**Trypanosoma cruzi Inositol-3-phosphate synthase (Tc00.1047053507609.60)**

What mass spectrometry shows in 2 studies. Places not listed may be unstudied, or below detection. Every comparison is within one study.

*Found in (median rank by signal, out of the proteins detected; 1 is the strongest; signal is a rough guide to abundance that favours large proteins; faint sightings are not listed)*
  amastigotes [#120 of 4700 (1 study)]
  epimastigotes [#500 of 7500 (1 study)]
  trypomastigotes [#790 of 3400 (1 study)]
  cultured cells [#800 of 1900 (1 study)]

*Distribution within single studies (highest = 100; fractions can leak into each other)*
  amastigotes 100, epimastigotes 28, trypomastigotes 14

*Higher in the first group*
  amastigote vs epimastigote stage — Trypanosoma cruzi CL Brener parasites — 3.4x (n=8)